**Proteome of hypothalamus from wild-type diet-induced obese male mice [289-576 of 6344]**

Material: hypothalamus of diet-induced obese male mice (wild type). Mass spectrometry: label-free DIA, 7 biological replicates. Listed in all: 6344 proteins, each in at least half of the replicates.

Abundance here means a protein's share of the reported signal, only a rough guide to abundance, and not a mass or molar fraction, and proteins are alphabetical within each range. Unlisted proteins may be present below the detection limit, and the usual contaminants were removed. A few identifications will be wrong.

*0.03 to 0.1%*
• Abhd12
• Acat1
• Acot7
• Acsl6
• Actr3
• Ahcy
• Akr1a1
• Aldh5a1
• Aldoc
• Anxa6
• Ap2a2
• Apoe
• Apoo
• Aqp4
• Arf4
• Arl6ip1
• Arpc3
• Aspa
• Atcay
• Atg14
• Atp1b2
• Atp5f1e
• Atp5mk
• Atp5pb
• Atp6v1c1
• Atp6v1f
• Atxn10
• Auh
• Bin1
• Btbd17
• Cadps2
• Calr
• Camk2b
• Cap2
• Capn2
• Carhsp1
• Cbr1
• Cbr3
• Cct3
• Cct4
• Cct6a
• Cd47
• Cdc42
• Cend1
• Clcc1
• Cmpk1
• Coro1b
• Cox6a1
• Cox7b
• Crip2
• Csrp1
• Dctn1
• Dctn2
• Dcun1d4
• Ddx39b
• Dld
• Dmtn
• Dpysl4
• Dync1h1
• Eef1d
• Ehd3
• Epb41l2
• Ermn
• Fabp5
• Fahd2a
• Fam162a
• Fscn1
• Gad2
• Gda
• Glrx3
• Gna13
• Gnai2
• Gpd2
• Gstp1
• H1-4
• H2ac20/Hist2h2aa1
• Hacd3
• Hadhb
• Hagh
• Hdhd2
• Hmox2
• Hnrnpa1
• Hnrnpab
• Hnrnpd
• Hnrnph1
• Hras
• Hspa5
• Hspa9
• Idh1
• Idh3b
• Impa1
• Kiaa0513
• Lbhd2
• Lypla2
• Macroh2a1
• Maob
• Marcks
• Mt-Cyb
• Mtco1
• Mtpn
• Myh10
• Ndufb1
• Ndufb5
• Ndufb6
• Ndufb9
• Ndufs4
• Ndufs6
• Ndufs8
• Necap1
• Nefm
• Negr1
• Nfasc
• Npepps
• Nras
• Nt5c
• Ntm
• Oat
• Ogdh
• Omg
• Opa1
• Pacs1
• Pafah1b1
• Pals2
• Pck2
• Pcmt1
• Pde2a
• Pdhb
• Pdia3
• Pdxk
• Pfkp
• Pfn2
• Pgm1
• Phb1
• Phb2
• Phgdh
• Phpt1
• Pip4k2a
• Por
• Ppa1
• Ppp1r7
• Ppp2cb
• Ppp3cb
• Ppp3r1
• Ppp5c
• Prkacb
• Prkar1a
• Prkar2a
• Psmb2
• Psmb6
• Psmd5
• Ptpa
• Ptpn4
• Pygm
• Rab10
• Rab14
• Rab1a
• Rab3a
• Rala
• Rap1a
• Rdx
• Rnaseh2a
• Rpl10a
• Rpl12
• Rpl27a
• Rpl6
• Rps20
• Rps25
• Rtn1
• Samm50
• Sar1a
• Scamp1
• Scg2
• Scrn1
• Sdhb
• Septin4
• Set
• Sfxn1
• Sh3bgrl3
• Skp1
• Snap47
• Snap91
• Sncb
• Snx12
• Sparcl1
• Spr
• Sri
• Stx1a
• Sucla2
• Sv2b
• Syngap1
• Syngr1
• Syp
• Syt1
• Tagln3
• Taldo1
• Tf
• Tmsb4x
• Tollip
• Tpm1
• Tpm3
• Tuba3a
• Tufm
• Txndc17
• Txnl1
• Uba1
• Ube2l3
• Uqcrq
• Vapa
• Vat1
• Wars1
• Ywhaq

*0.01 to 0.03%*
• Aars1
• Acat2
• Adam23
• Akr7a2
• Aldh4a1
• Apoa1
• Arfgap1
• Atl1
• Atp8a1
• Blvra
• Cadm2
• Cct8
• Cd200
• Cndp2
• Coro1a
• Cse1l
• Ctsb
• Cttn
• Dars1
• Ddx1
• Ddx5
• Dpp6
• Dusp3
• Ehd1
• Enpp6
• Etfb
• Fabp7
• Fasn
• Fkbp2
• G6pdx
• Gap43
• Gatd3
• Get3
• Gpx1
• Gstm2
• H1-2
• Immt
• Itih3
• Lap3
• Lgalsl
• Mecp2
• Nckipsd
• Ndrg1
• Ndufb4
• Ndufb7
• Nutf2
• Ola1
• Pcbp2
• Pcx
• Pepd
• Pfkl
• Pgd
• Pip4k2b
• Ppp2r5c
• Prepl
• Psap
• Psip1
• Psmb4
• Psmc1
• Rab1b
• Rab21
• Rab7a
• Ranbp1
• Rpl21
• Rpn1
• Ryr1
• Sdha
• Slc1a2
• Srsf3
• Stx16
• Tnr
• Ube2m
• Ubqln1
• Usp9x
• Vat1l
• Vps29
• Wdr7